## Proteome of human OCI-AML3 leukemia cells 6 days after inducible ALAS1 targeting versus control sgRNA

Heme synthesis was disrupted in OCI-AML3 acute myeloid leukemia cells by a doxycycline-inducible guide RNA against ALAS1. ALAS1 catalyses the first step of the heme pathway. Whole-cell proteomes were compared with cells carrying a scrambled control guide six days after induction. Heme is needed by cytochromes, by respiratory complexes II, III and IV, and by P450 enzymes.

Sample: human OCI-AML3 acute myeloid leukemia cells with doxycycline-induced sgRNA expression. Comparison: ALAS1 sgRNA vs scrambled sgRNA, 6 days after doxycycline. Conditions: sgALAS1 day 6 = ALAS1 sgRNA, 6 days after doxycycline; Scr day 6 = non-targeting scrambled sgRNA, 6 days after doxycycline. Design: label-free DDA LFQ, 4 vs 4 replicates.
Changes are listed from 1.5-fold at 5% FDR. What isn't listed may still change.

Of 3958 proteins compared, 22 were higher and 21 lower in “sgALAS1 day 6” than in “Scr day 6”.

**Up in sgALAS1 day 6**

| Symbol | Protein id | Name | Fold | Consistent replicates | q |
| --- | --- | --- | --- | --- | --- |
| FTL | P02792 | Ferritin light chain | 2.6-fold | 4/4 | 2e-06 |
| ANXA1 | P04083 | Annexin A1 | 2.1-fold | 4/4 | 1e-05 |
| TMSB4X | P62328 | Thymosin beta-4 | 2-fold | 4/4 | 0.03 |
| CPM | P14384 | Carboxypeptidase M | 1.9-fold | 4/4 | 0.002 |
| THEMIS2 | Q5TEJ8 | Protein THEMIS2 | 1.9-fold | 4/4 | 0.01 |
| SPRY4 | Q9C004 | Protein sprouty homolog 4 | 1.7-fold | 4/4 | 0.02 |
| LYZ | P61626 | Lysozyme C | 1.6-fold | 4/4 | 0.001 |
| CA2 | P00918 | Carbonic anhydrase 2 | 1.6-fold | 4/4 | 0.0005 |
| RAB7B | Q96AH8 | Ras-related protein Rab-7b | 1.6-fold | 3/3 | 0.05 |
| MACROD1 | Q9BQ69 | ADP-ribose glycohydrolase MACROD1 | 1.6-fold | 4/4 | 0.02 |
| TUBB3 | Q13509 | Tubulin beta-3 chain | 1.6-fold | 4/4 | 0.003 |
| NQO1 | P15559 | NAD(P)H dehydrogenase [quinone] 1 | 1.5-fold | 4/4 | 0.002 |
| NIBAN1 | Q9BZQ8 | Protein Niban 1 | 1.5-fold | 4/4 | 0.002 |
| MCU | Q8NE86 | Calcium uniporter protein, mitochondrial | 1.5-fold | 4/4 | 0.007 |
| CD38 | P28907 | ADP-ribosyl cyclase/cyclic ADP-ribose hydrolase 1 | 1.5-fold | 4/4 | 0.02 |
| PFKM | P08237 | ATP-dependent 6-phosphofructokinase, muscle type | 1.5-fold | 4/4 | 0.0007 |
| CD70 | P32970 | CD70 antigen | 1.5-fold | 4/4 | 0.002 |
| EIF4A2 | Q14240 | Eukaryotic initiation factor 4A-II | 1.5-fold | 4/4 | 0.001 |
| UXS1 | Q8NBZ7 | UDP-glucuronic acid decarboxylase 1 | 1.5-fold | 4/4 | 0.02 |
| SDHAF2 | Q9NX18 | Succinate dehydrogenase assembly factor 2, mitochondrial | 1.5-fold | 4/4 | 0.04 |
| THBD | P07204 | Thrombomodulin | 1.5-fold | 4/4 | 0.004 |
| TRIM22 | Q8IYM9 | E3 ubiquitin-protein ligase TRIM22 | 1.5-fold | 4/4 | 0.007 |

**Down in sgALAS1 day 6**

| Gene | Accession | Name | Fold | Consistent replicates | q |
| --- | --- | --- | --- | --- | --- |
| CYCS | P99999 | Cytochrome c | 3-fold | 4/4 | 2e-06 |
| CYP51A1 | Q16850 | Lanosterol 14-alpha demethylase | 2.6-fold | 4/4 | 6e-07 |
| MT-CO2 | P00403 | Cytochrome c oxidase subunit 2 | 2.3-fold | 4/4 | 6e-07 |
| CYBB | P04839 | NADPH oxidase 2 | 2.2-fold | 4/4 | 2e-06 |
| ENO2 | P09104 | Gamma-enolase | 2.1-fold | 4/4 | 0.0007 |
| NDUFA4 | O00483 | Cytochrome c oxidase subunit NDUFA4 | 2-fold | 2/2 | 0.001 |
| FADS1 | O60427 | Acyl-CoA (8-3)-desaturase | 1.9-fold | 4/4 | 0.0009 |
| CYBA | P13498 | Cytochrome b-245 light chain | 1.8-fold | 4/4 | 0.0001 |
| IREB2 | P48200 | Iron-responsive element-binding protein 2 | 1.8-fold | 3/3 | 0.003 |
| UQCRH | P07919 | Cytochrome b-c1 complex subunit 6, mitochondrial | 1.8-fold | 4/4 | 0.006 |
| FADS2 | O95864 | Acyl-CoA 6-desaturase | 1.7-fold | 4/4 | 6e-05 |
| COX7A2 | P14406 | Cytochrome c oxidase subunit 7A2, mitochondrial | 1.7-fold | 2/2 | 0.02 |
| SDHD | O14521 | Succinate dehydrogenase [ubiquinone] cytochrome b small subunit, mitochondrial | 1.6-fold | 4/4 | 0.01 |
| CTSG | P08311 | Cathepsin G | 1.6-fold | 4/4 | 0.003 |
| GSN | P06396 | Gelsolin | 1.6-fold | 4/4 | 0.0006 |
| SDHC | Q99643 | Succinate dehydrogenase cytochrome b560 subunit, mitochondrial | 1.6-fold | 4/4 | 0.002 |
| LMTK2 | Q8IWU2 | Serine/threonine-protein kinase LMTK2 | 1.5-fold | 4/4 | 0.02 |
| DHFR | P00374 | Dihydrofolate reductase | 1.5-fold | 4/4 | 0.02 |
| ALDH1L2 | Q3SY69 | Mitochondrial 10-formyltetrahydrofolate dehydrogenase | 1.5-fold | 4/4 | 0.002 |
| SLC1A4 | P43007 | Neutral amino acid transporter A | 1.5-fold | 4/4 | 6e-05 |
| CCR1 | P32246 | C-C chemokine receptor type 1 | 1.5-fold | 4/4 | 0.05 |

Cytochrome c, the complex IV subunits MT-CO2, NDUFA4 and COX7A2, and the heme-binding complex II anchors SDHC and SDHD decrease. The complex III subunit UQCRH also decreases, pointing to loss of heme-dependent respiratory machinery. The P450 CYP51A1, NADPH oxidase subunits CYBB and CYBA, and the cytochrome-b5-domain desaturases FADS1 and FADS2 are also lower. Ferritin light chain rises 2.6-fold and IREB2 falls, which suggests altered cellular iron handling.